Title: Homo sapiens Lipase (Q6ZUY8)

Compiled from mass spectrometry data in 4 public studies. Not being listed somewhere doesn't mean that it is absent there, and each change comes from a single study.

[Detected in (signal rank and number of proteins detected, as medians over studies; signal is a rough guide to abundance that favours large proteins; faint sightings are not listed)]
- liver microtissues  no. 700 of 1300 (1 study)
- hTERT-BJ-5ta fibroblasts  no. 1200 of 2300 (1 study)
- coronary artery smooth muscle cells  no. 1600 of 3700 (2 studies, 1500 to 1700)